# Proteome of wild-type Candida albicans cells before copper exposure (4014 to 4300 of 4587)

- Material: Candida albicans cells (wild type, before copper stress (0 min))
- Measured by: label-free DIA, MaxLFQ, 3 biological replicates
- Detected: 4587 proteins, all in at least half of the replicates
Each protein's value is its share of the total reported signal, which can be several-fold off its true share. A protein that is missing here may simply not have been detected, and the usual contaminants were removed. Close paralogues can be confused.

Gene name,Accession,Name,Share (ppm),Found in
CAALFM_C702530CA,Q5AH76,C2 NT-type domain-containing protein,4,3/3
UPC2,Q59QC7,Sterol uptake control protein 2,4,3/3
CAALFM_C404600CA,Q5A669,Rrn9 domain-containing protein,4,3/3
RHA1,A0A1D8PIE8,Zn(2)-C6 fungal-type domain-containing protein,3.9,3/3
CAALFM_C702670WA,Q59LZ8,Factor arrest protein 11,3.9,3/3
CAALFM_CR03260WA,A0A1D8PSD7,DUF833-domain-containing protein,3.9,3/3
CAALFM_C204780WA,A0A1D8PH76,Swc3 C-terminal domain-containing protein,3.9,3/3
CAALFM_C110750CA,A0A1D8PEY4,H(+)-transporting V0 sector ATPase subunit e,3.9,2/3
KTR2,A0A1D8PH51,Mannosyltransferase,3.9,3/3
CAALFM_C600770CA,A0A1D8PPF7,Uncharacterized protein,3.9,3/3
CAALFM_C603800CA,A0A1D8PQ93,ADIPOR-like receptor IZH3,3.9,3/3
EAF7,Q5A6Q7,Chromatin modification-related protein EAF7,3.9,3/3
MIT1,A0A1D8PIF7,inositol phosphorylceramide mannosyltransferase,3.9,3/3
OPY1,A0A1D8PNH1,PH domain-containing protein,3.9,3/3
CAALFM_C304630WA,Q5ANI2,Mitochondrial thiamine pyrophosphate carrier 1,3.9,3/3
SKN7,Q5A4X5,Transcription factor SKN7,3.9,3/3
NCE4,Q5A5S9,Nce4p,3.9,3/3
CAALFM_C600400CA,A0A1D8PPC2,Uncharacterized protein,3.9,3/3
CAALFM_CR08440WA,Q5A350,Uncharacterized protein,3.9,3/3
CAALFM_C102100WA,A0A1D8PCQ7,Kinesin motor domain-containing protein,3.8,3/3
ECM22,Q59KX3,Ecm22p,3.8,3/3
PSY4,Q5AK01,Uncharacterized protein,3.8,3/3
PSF3,Q5AFK3,DNA replication complex GINS protein PSF3,3.8,3/3
CAALFM_C202300WA,A0A1D8PGM6,U4/U6-U5 snRNP complex subunit,3.8,3/3
ATG3,Q5ABQ7,Autophagy-related protein 3,3.8,3/3
CAALFM_C406690CA,A0A1D8PMM0,Proteasome maturation factor UMP1,3.8,3/3
RAD4,Q5ADX0,DNA repair protein RAD4,3.8,3/3
CAALFM_C402670WA,A0A1D8PLM0,Beclin 1,3.8,3/3
CAALFM_C203910CA,A0A1D8PH01,"alpha-1,2-Mannosidase",3.8,3/3
SLN1,Q5A872,Histidine protein kinase SLN1,3.8,3/3
VHR1,A0A1D8PRT2,Uncharacterized protein,3.8,3/3
SMP3,Q5A0L9,GPI mannosyltransferase 4,3.8,3/3
CAALFM_C105800CA,Q5AA12,Replication termination factor 2,3.7,3/3
RBD1,A0A1D8PFE0,Rhomboid-type serine protease,3.7,3/3
CAALFM_CR01600CA,A0A1D8PS06,Uncharacterized protein,3.7,3/3
PPG1,Q5A6B6,Serine/threonine-protein phosphatase PP2A-like PPG1,3.7,3/3
CAALFM_C700840CA,A0A1D8PQQ6,Tyrosine/serine/threonine protein phosphatase,3.7,3/3
YSY6,A0A1D8PJJ9,Stress-associated endoplasmic reticulum protein,3.7,3/3
SPT10,A0A1D8PTE9,Spt10p,3.6,3/3
SHE9,Q5A0L7,"Sensitive to high expression protein 9 homolog, mitochondrial",3.6,3/3
SRD1,A0A1D8PGG7,Srd1p,3.6,3/3
CAALFM_C604320CA,Q59QW9,Uncharacterized protein,3.6,3/3
PEP12,A0A1D8PNI0,SNAP receptor,3.6,3/3
ZSF1,Q5A5R5,Zsf1p,3.6,3/3
LYS5,Q59N08,holo-[acyl-carrier-protein] synthase,3.6,3/3
CAALFM_C604410CA,A0A1D8PQE3,Enoyl reductase (ER) domain-containing protein,3.6,3/3
ULP3,A0A1D8PIW0,SUMO protease,3.6,3/3
CAALFM_C405970WA,A0A1D8PMG6,BTB domain-containing protein,3.6,3/3
FGR38,A0A1D8PCK2,Fgr38p,3.6,2/3
CAALFM_C110630CA,A0A1D8PF12,Cohesin loading factor,3.6,3/3
CAALFM_CR03840CA,A0A1D8PSL4,Uncharacterized protein,3.5,3/3
CAALFM_C602640CA,A0A1D8PPZ5,Golgi apparatus membrane protein TVP38,3.5,3/3
CAALFM_C200730CA,A0A1D8PG77,C2H2-type domain-containing protein,3.5,3/3
CAALFM_CR02590CA,A0A1D8PS92,RNA helicase,3.5,3/3
CAALFM_C602810CA,A0A1D8PQ01,Uncharacterized protein,3.5,3/3
CAALFM_C302410CA,A0A1D8PJI9,Ubiquitin-protein ligase,3.5,3/3
MRS2,Q5A970,Mitochondrial inner membrane magnesium transporter MRS2,3.5,3/3
CAALFM_C200490WA,A0A1D8PG39,MHD domain-containing protein,3.5,3/3
CAALFM_C208850CA,Q59SC0,Glyoxylate reductase,3.5,3/3
CAALFM_C601850WA,A0A1D8PPR9,Vps72/YL1 C-terminal domain-containing protein,3.5,3/3
CSO99,A0A1D8PML8,Cso99p,3.5,3/3
FCY23,Q59LX0,Vitamin B6 transporter TPN1,3.5,3/3
CAALFM_CR03700CA,A0A1D8PSJ5,Uncharacterized protein,3.5,3/3
CAALFM_CR02510WA,A0A1D8PS81,C2H2-type domain-containing protein,3.5,3/3
CAALFM_C101950CA,Q59TA3,Late endosome and vacuole interface protein 10,3.5,3/3
SNM1,A0A1D8PN53,Snm1p,3.5,3/3
CAALFM_C500800CA,A0A1D8PN08,"Indoleamine 2,3-dioxygenase",3.5,3/3
CAALFM_CR10180WA,A0A1D8PU60,Uncharacterized protein,3.5,3/3
RIM13,Q5AK25,Calpain-like protease palB/RIM13,3.5,3/3
NTG1,A0A1D8PE92,Endonuclease III homolog,3.4,3/3
ALG1,Q59Q79,Chitobiosyldiphosphodolichol beta-mannosyltransferase,3.4,3/3
CAALFM_C601880WA,Q5A4P8,Uncharacterized protein,3.4,3/3
CAALFM_C101930WA,A0A1D8PCL8,AMP-activated protein kinase glycogen-binding domain-containing protein,3.4,3/3
CAALFM_C404560CA,A0A1D8PM45,Suppressor of lethality of KEX2 GAS1 double null mutant protein 1,3.4,3/3
CAALFM_C401130CA,A0A1D8PL97,HIT-type domain-containing protein,3.4,3/3
TCA17,A0A1D8PMJ9,Uncharacterized protein,3.4,3/3
CAALFM_CR06140WA,A0A1D8PT62,Uncharacterized protein,3.4,3/3
CAALFM_C106120CA,A0A1D8PDQ2,Uncharacterized protein,3.4,3/3
CAALFM_C106030CA,Q5AA42,BOD1/SHG1 domain-containing protein,3.4,3/3
DOA4,A0A1D8PFU3,Ubiquitin carboxyl-terminal hydrolase,3.4,3/3
ZCF30,Q5A3L9,,3.4,3/3
CTF5,A0A1D8PPT2,Ctf5p,3.4,3/3
CAALFM_C304330CA,A0A1D8PJW6,Uncharacterized protein,3.4,3/3
CAALFM_C306810WA,Q5ADM0,Anaphase-promoting complex subunit 2,3.4,3/3
RHD2,A0A1D8PLR9,Rhd2p,3.4,3/3
BCK1,A0A1D8PR87,Mitogen-activated protein kinase kinase kinase,3.4,3/3
CAALFM_CR09440CA,A0A1D8PTY9,Uncharacterized protein,3.4,3/3
CAALFM_C700260CA,A0A1D8PQJ3,FAS1 domain-containing protein,3.4,3/3
HAP42,A0A1D8PGE6,Hap42p,3.3,3/3
SMF13,A0A1D8PFT1,Divalent metal ion transporter,3.3,3/3
STP2,Q5AL16,Transcriptional regulator STP2,3.3,3/3
RMD5(GID2),C1_04560W_A,,3.3,3/3
CAALFM_C114030WA,A0A1D8PFU2,MEMO1 family protein,3.3,3/3
CSA6,A0A1D8PGB8,Spindle pole body protein CSA6,3.3,3/3
GPI10,Q5AK24,GPI mannosyltransferase 3,3.3,3/3
CAALFM_C103180WA,Q5AI42,Octanoyltransferase,3.3,3/3
CAALFM_C112750CA,A0A1D8PFH7,Pre-mRNA-processing factor 17,3.3,3/3
CAALFM_C504890CA,A0A1D8PP27,Uncharacterized protein,3.3,3/3
OAC1,A0A1D8PKE7,Mitochondrial thiamine pyrophosphate carrier 1,3.3,3/3
CAALFM_C110360CA,A0A1D8PEV1,Protein YTP1-like C-terminal domain-containing protein,3.3,3/3
VPS3,A0A1D8PUA0,CORVET complex subunit,3.3,3/3
CAALFM_C108900WA,A0A1D8PEG9,Uncharacterized protein,3.3,3/3
PZF1,Q59KL6,Transcription factor IIIA,3.3,3/3
PRP46,Q5A7Q3,Pre-mRNA-splicing factor PRP46,3.3,3/3
CAALFM_C603220WA,Q5ABU1,Uncharacterized protein,3.3,3/3
KAR9,Q5AKW6,Kar9p,3.3,3/3
CAALFM_C302910WA,Q5AEH6,Uncharacterized protein,3.3,3/3
BUR2,Q5AG95,Bur2p,3.3,3/3
CAALFM_C501730WA,A0A1D8PN86,Uncharacterized protein,3.3,3/3
IFA21,A0A1D8PRA5,Ifa21p,3.2,3/3
RAD5,Q5ACX1,DNA repair protein RAD5,3.2,3/3
CAC1,A0A1D8PLL1,Uncharacterized protein,3.2,3/3
CAALFM_CR08190WA,Q5A385,Uncharacterized protein,3.2,3/3
CAALFM_CR07120CA,A0A1D8PTE7,MARVEL domain-containing protein,3.2,3/3
GIT3,Q5A1L6,Major glycerophosphoinositol permease GIT3,3.2,3/3
ARG81,A0A1D8PEG7,Arg81p,3.2,3/3
UBP8,A0A1D8PIP6,Ubiquitin carboxyl-terminal hydrolase,3.2,3/3
CAALFM_C401420WA,A0A1D8PLA2,Uncharacterized protein,3.2,2/3
YPT53,Q5A2B1,Rab family GTPase,3.2,3/3
TIP1,Q5AK69,Protein YIP,3.2,2/3
GIN1,A0A1D8PF47,Chromatin-modulating protein,3.2,3/3
SYG1,A0A1D8PDF2,Syg1p,3.2,3/3
CAALFM_C200940WA,Q5AD37,Uncharacterized protein,3.2,3/3
OPI1,A0A1D8PGK8,Transcriptional regulator,3.2,3/3
CAALFM_C505460CA,Q5AJX5,PPPDE domain-containing protein,3.2,3/3
ECM15,A0A1D8PKH0,Ecm15p,3.1,3/3
CAALFM_CR06510WA,A0A1D8PT83,Septicolysin,3.1,3/3
CAALFM_C106910CA,A0A1D8PDX9,CCR4-NOT core subunit,3.1,3/3
MNN15,Q59VL7,"Putative alpha-1,3-mannosyltransferase MNN15",3.1,3/3
ZCF35,A0A1D8PKB5,,3.1,3/3
CAALFM_C304750WA,Q5ANG8,Autophagy-related protein 28,3.1,3/3
RCH1,Q59UQ7,Solute carrier RCH1,3.1,3/3
CAALFM_CR02880WA,Q5A1Z7,Uncharacterized protein,3.1,2/3
RIM8,Q9UW13,pH-response regulator protein palF/RIM8,3.1,3/3
CAALFM_C307140CA,A0A1D8PKP8,Uncharacterized protein,3.1,3/3
CAALFM_C401560CA,A0A1D8PLC1,Ubiquitin-ubiquitin ligase,3.1,3/3
GUP1,Q5AKZ2,Membrane-bound O-acyltransferase GUP1,3.1,3/3
FMP45,A0A1D8PR25,Fmp45p,3.1,3/3
PLB5,A0A1D8PEB1,Lysophospholipase,3.1,3/3
CAALFM_C202660WA,Q5A0H0,Uncharacterized protein,3.1,3/3
CAALFM_C403600CA,Q5A2I3,RING-type domain-containing protein,3.1,3/3
DAD3,Q59VC6,DASH complex subunit DAD3,3,3/3
CAALFM_C200110WA,A0A1D8PG03,Flavin reductase like domain-containing protein,3,3/3
STD1,A0A1D8PKV5,Std1p,3,3/3
VAM6,A0A1D8PGN0,CNH domain-containing protein,3,3/3
CTA9,A0A1D8PCF2,Cta9p,3,3/3
CAALFM_C102960CA,Q5AI66,Mitochondrial distribution and morphology protein 31,3,3/3
SOK1,A0A1D8PT45,Sok1p,3,3/3
CAALFM_C208700CA,A0A1D8PI74,Stress response RCI peptide,3,3/3
KIP3,A0A1D8PKA4,Kinesin-like protein,3,3/3
MNN12,Q5APQ8,"Putative alpha-1,3-mannosyltransferase MNN12",3,3/3
CAALFM_C402040WA,Q5AMQ8,Polyamine oxidase,3,3/3
EIP1,Q5A4Z1,Uncharacterized protein,3,3/3
CAALFM_C602970CA,A0A1D8PQ11,Peroxisomal membrane protein PEX25,3,3/3
SNG4,A0A1D8PRC1,Sng4p,3,3/3
HPD1,A0A1D8PQ07,3-hydroxyisobutyrate dehydrogenase,3,3/3
DEF1,G1UB67,Transcriptional regulator DEF1,3,3/3
CAALFM_C504540CA,A0A1D8PNZ6,Uncharacterized protein,3,3/3
CAALFM_C111970CA,Q5A3K1,Uncharacterized protein,3,3/3
ECM7,Q59US7,Ecm7p,3,3/3
CAALFM_C107260CA,Q59WC8,Uncharacterized protein,3,3/3
GEF2,A0A1D8PS75,Gef2p,3,3/3
CAALFM_C210630WA,Q5A5Q7,Uncharacterized protein,3,3/3
CPH1,P43079,Transcription factor CPH1,3,3/3
SEF1,Q59UY7,Transcriptional regulatory protein SEF1,2.9,3/3
CAS5,Q5AMH6,Cell wall integrity transcriptional regulator CAS5,2.9,3/3
ZCF15,Q5AF55,,2.9,3/3
ECM18,A0A1D8PJM5,Alpha/beta hydrolase family protein,2.9,3/3
CAALFM_C306710WA,A0A1D8PKK4,Uncharacterized protein,2.9,3/3
CAALFM_C106920CA,A0A1D8PDY5,Transmembrane protein 135 N-terminal domain-containing protein,2.9,3/3
CAALFM_C104960CA,A0A1D8PDG3,SCF ubiquitin ligase complex subunit,2.9,3/3
CAALFM_CR06430WA,Q59U07,Uncharacterized protein,2.9,3/3
YPT35,Q5AG56,Endosomal/vacuolar adapter protein YPT35,2.9,3/3
HGT16,A0A1D8PTF7,Quinate transporter,2.9,3/3
CAALFM_C501350WA,A0A1D8PN55,TECPR1-like DysF domain-containing protein,2.9,3/3
CAALFM_CR09750CA,A0A1D8PU28,Phosphatidylinositol-3-phosphate-binding ubiquitin-protein ligase,2.9,3/3
ZCF1,A0A1D8PJJ7,,2.9,3/3
CAALFM_C208540CA,A0A1D8PIA8,Zinc finger PHD-type domain-containing protein,2.9,3/3
SSN8,Q5A4H9,RNA polymerase II holoenzyme cyclin-like subunit,2.8,3/3
CAALFM_C104460CA,Q59RC4,Uncharacterized protein,2.8,3/3
STE11,A0A1D8PGY4,mitogen-activated protein kinase kinase kinase,2.8,3/3
IQG1,Q5AH02,Ras GTPase-activating-like protein IQG1,2.8,3/3
CAALFM_CR07910CA,A0A1D8PTM3,DNA-dependent ATPase,2.8,3/3
CAALFM_CR09840CA,A0A1D8PU35,Uncharacterized protein,2.8,3/3
FGR50,A0A1D8PT71,Fgr50p,2.8,3/3
HGT19,Q5A7L9,Hgt19p,2.8,2/3
IFD3,Q5A923,Ifd3p,2.8,3/3
BUL4,Q5A3M5,Bul4p,2.7,3/3
CAALFM_CR08450CA,Q5A349,Uncharacterized protein,2.7,2/3
CAALFM_C403680CA,A0A1D8PLW0,Uncharacterized protein,2.7,3/3
LYS14,Q5AC02,Lys14p,2.7,3/3
FGR51,A0A1D8PH87,Fgr51p,2.7,3/3
CAALFM_C103400WA,A0A1D8PCZ8,Arrestin C-terminal-like domain-containing protein,2.7,3/3
CAALFM_C112950WA,A0A1D8PFJ5,Uncharacterized protein,2.7,3/3
CAALFM_C403690CA,A0A1D8PLW5,Uncharacterized protein,2.7,3/3
CAALFM_C301800CA,Q5AJC5,Uncharacterized protein,2.7,3/3
SAL6,A0A1D8PQA0,Serine/threonine-protein phosphatase,2.7,3/3
DUR31,A0A1D8PNR5,Spermidine transporter DUR31,2.7,3/3
CAALFM_C501900CA,A0A1D8PNB0,Non-classical export protein 1,2.7,2/3
CAALFM_C702540WA,Q5AH77,Uncharacterized protein,2.7,3/3
CLB4,Q5A0A9,G2/mitotic-specific cyclin-4,2.7,3/3
CAALFM_CR04410WA,A0A1D8PSR5,Uncharacterized protein,2.7,3/3
MIG2,Q5A5S3,Regulatory protein MIG1,2.7,3/3
CAALFM_C503870CA,Q59N81,Uncharacterized protein,2.7,3/3
GPI1,A0A1D8PKB8,Phosphatidylinositol N-acetylglucosaminyltransferase,2.7,3/3
CAT8,Q5A766,DNA-binding transcription factor,2.7,2/3
VPS33,Q59MF4,Tethering complex ATP-binding subunit,2.7,3/3
CAALFM_C300890CA,A0A1D8PJ34,DUF676 domain-containing protein,2.7,3/3
CAALFM_C401300WA,A0A1D8PL92,Mitochondrial import inner membrane translocase subunit TIM50,2.7,3/3
MNE1,A0A1D8PJ62,Uncharacterized protein,2.6,3/3
CAALFM_C208510WA,A0A1D8PI65,Thioesterase domain-containing protein,2.6,3/3
SPO72,Q59X11,Autophagy-related protein 2,2.6,3/3
ICE2,A0A1D8PT87,ICE2-domain-containing protein,2.6,3/3
CAALFM_C700410CA,A0A1D8PQK0,DH domain-containing protein,2.6,3/3
CAALFM_C201680CA,A0A1D8PGH2,FYVE-type domain-containing protein,2.6,3/3
CAALFM_C107050CA,Q5AAW1,DNA helicase,2.6,3/3
BPH1,A0A1D8PDU1,Bph1p,2.6,2/3
OPT8,Q5A8H9,Opt8p,2.6,3/3
ADF1,P46589,Adherence factor,2.6,3/3
CSM3,Q59X26,Chromosome segregation in meiosis protein 3,2.6,3/3
CAALFM_CR01770CA,A0A1D8PS22,DUF726-domain-containing protein,2.5,3/3
CAALFM_CR10190CA,A0A1D8PU66,Dynactin subunit 4,2.5,3/3
CAALFM_C206090WA,A0A1D8PHK4,Uncharacterized protein,2.5,3/3
PIR1,Q59SF7,Cell wall mannoprotein PIR1,2.5,2/3
BFA1,A0A1D8PC67,Bfa1p,2.5,3/3
CAALFM_CR05160CA,Q59QN5,Decapping nuclease,2.5,3/3
CAALFM_C306520CA,A0A1D8PKQ4,Brl1/Brr6 domain-containing protein,2.5,3/3
GYP8,A0A1D8PNL4,Oxidant-induced cell-cycle arrest protein 5,2.5,2/3
CAALFM_C604470CA,A0A1D8PQF4,RING-type E3 ubiquitin transferase,2.5,3/3
CAALFM_C301570WA,Q5AJA6,Carbohydrate kinase FGGY C-terminal domain-containing protein,2.5,2/3
CAALFM_C500140CA,A0A1D8PMU1,Uncharacterized protein,2.5,3/3
RAM1,A0A1D8PLY3,Protein farnesyltransferase subunit beta,2.5,3/3
UGA11,Q5AHE2,4-aminobutyrate aminotransferase,2.5,3/3
MIF2,A0A1D8PPZ7,CENP-C homolog,2.5,3/3
USO5,A0A1D8PJR1,Uso5p,2.5,3/3
CAALFM_C404980WA,Q5A6A8,Acetyl-CoA transporter,2.5,3/3
CAALFM_C208420WA,A0A1D8PI96,HhH-GPD domain-containing protein,2.5,3/3
CAALFM_C112710CA,A0A1D8PFG3,Transcription elongation factor Eaf N-terminal domain-containing protein,2.5,2/3
CAALFM_CR09190CA,A0A1D8PTW1,Phytanoyl-CoA dioxygenase domain-containing protein 1,2.5,3/3
ARO9,A0A1D8PMC5,Aromatic-amino-acid:2-oxoglutarate transaminase,2.5,3/3
CAALFM_C113560WA,Q5AKY8,SsDNA endodeoxyribonuclease,2.5,2/3
CAALFM_CR06920WA,A0A1D8PTC7,Kinetochore protein Sos7 coiled-coil domain-containing protein,2.5,3/3
VMA22,A0A1D8PU20,Vacuolar ATPase assembly protein VMA22,2.5,3/3
CAALFM_C701400CA,A0A1D8PQT8,Myb-like domain-containing protein,2.5,3/3
CAALFM_C305360CA,Q59YV0,"Lon protease homolog 2, peroxisomal",2.5,3/3
CAALFM_C106350WA,Q5AAN5,Uncharacterized protein,2.4,3/3
CAALFM_C114200WA,A0A1D8PFU7,Protein GMH1,2.4,3/3
COE1,A0A1D8PIK8,Uncharacterized protein,2.4,3/3
CAALFM_C207690WA,A0A1D8PHY3,5'-3' DNA helicase ZGRF1-like N-terminal domain-containing protein,2.4,3/3
CAALFM_C404010WA,A0A1D8PLY8,Transcription activator GCR1-like domain-containing protein,2.4,3/3
CAALFM_C108150CA,Q5A770,Uncharacterized protein,2.4,3/3
CAALFM_C500610CA,A0A1D8PMZ0,Uncharacterized protein,2.4,2/3
BIO2,A0A1D8PS33,biotin synthase,2.4,3/3
CAALFM_C200760CA,Q5AD19,Uncharacterized protein,2.4,3/3
HRQ2,A0A1D8PLX5,Hrq2p,2.4,3/3
MSS11,Q59N20,Transcription activator MSS11,2.4,3/3
PMS1,A0A1D8PII6,ATP-binding mismatch repair protein,2.4,3/3
CAALFM_C207390CA,A0A1D8PHV7,Altered inheritance of mitochondria protein 44,2.4,3/3
STE50,A0A1D8PJE4,Ste50p,2.4,3/3
MRR2,Q59MJ1,multidrug resistance regulator 2,2.4,3/3
CAALFM_CR09990WA,A0A1D8PU32,BTB domain-containing protein,2.4,3/3
CAALFM_C103260WA,A0A1D8PCY7,SsDNA-dependent ATPase,2.4,3/3
CAALFM_C406240WA,Q5A1A5,Uncharacterized protein,2.4,3/3
RGT1,A0A1D8PLL4,Rgt1p,2.3,3/3
CAALFM_C204830WA,A0A1D8PH95,DUF676 domain-containing protein,2.3,3/3
CAALFM_C600120WA,A0A1D8PP97,Uncharacterized protein,2.3,3/3
PTR3,A0A1D8PCM3,Ptr3p,2.3,3/3
CAALFM_CR06970CA,A0A1D8PTC5,U5 snRNP complex subunit,2.3,3/3
CAALFM_C307760CA,Q5ADY2,AB hydrolase-1 domain-containing protein,2.3,3/3
CAALFM_C304790WA,Q5ANG1,RBR-type E3 ubiquitin transferase,2.3,3/3
PEX22,Q59KM6,Peroxisome assembly protein 22,2.3,3/3
CAALFM_CR10630WA,A0A1D8PUA4,PIH1 N-terminal domain-containing protein,2.3,3/3
RMP1,A0A1D8PFN8,Rmp1p,2.3,3/3
FPG1,A0A1D8PPQ0,Fpg1p,2.3,3/3
CAALFM_C704120WA,A0A1D8PRH9,Uncharacterized protein,2.3,3/3
WOR2,Q5ANB1,White-opaque regulator 2,2.3,3/3
SMF12,A0A1D8PHV2,Divalent metal ion transporter,2.2,3/3
CAALFM_C703780CA,A0A1D8PRG2,Nitronate monooxygenase,2.2,2/3
CAALFM_C306730WA,Q5ADL1,Enoyl-CoA hydratase,2.2,3/3
CAALFM_C104700CA,A0A1D8PDD4,Uncharacterized protein,2.2,3/3
TSC2,A0A1D8PMB6,Tsc2p,2.2,3/3
RRN11,A0A1D8PT86,Rrn11p,2.2,3/3
CAALFM_C301950CA,Q5AJD8,Uncharacterized protein,2.2,3/3
CAALFM_C301820WA,A0A1D8PJB5,beta-glucosidase,2.2,3/3
CAALFM_C304230WA,Q5ANN5,RNA helicase,2.2,3/3
CAALFM_C208950WA,Q59SD2,HTH araC/xylS-type domain-containing protein,2.2,3/3
CAALFM_C105280WA,A0A1D8PDJ2,Golgi pH regulator,2.2,3/3